**Danio rerio cops3 (COP9 signalosome complex subunit 3)**

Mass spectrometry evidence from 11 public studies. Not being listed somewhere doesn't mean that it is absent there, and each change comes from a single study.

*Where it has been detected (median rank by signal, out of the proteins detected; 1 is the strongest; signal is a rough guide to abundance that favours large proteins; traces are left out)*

  retina [rank 350 of 1300 (1 study)]
  sperm [rank 710 of 4700 (1 study)]
  PAC2 cells [rank 1100 of 6400 (1 study)]
  brain [rank 540 of 800 (1 study)]
  embryo [rank 1400 of 5700 (2 studies, 760 to 2100)]
  larva [rank 2100 of 6000 (1 study)]
  liver [rank 2100 of 5200 (1 study)]
  endothelial cells [rank 1300 of 2000 (1 study)]
  atrium [rank 2800 of 5300 (1 study)]
  larval trunk [rank 3400 of 5700 (1 study)]